PA14_31470 – Putative acyl-CoA synthetases (AMP-forming) in Pseudomonas aeruginosa

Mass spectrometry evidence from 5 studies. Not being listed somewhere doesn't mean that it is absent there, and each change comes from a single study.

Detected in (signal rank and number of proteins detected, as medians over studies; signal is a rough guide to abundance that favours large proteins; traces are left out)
  pellicle biofilm  rank 320 of 1800 (1 study)
  cultured cells  rank 1400 of 2800 (3 studies, 1200 to 2700)

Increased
  6 h vs 1 h of growth, in Pseudomonas aeruginosa PA14 liquid cultures: 1.9x (n=4)

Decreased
  10 µM calprotectin vs untreated, in Pseudomonas aeruginosa PA14 cells grown in metal-replete chemically defined medium: 1.6x (n=5)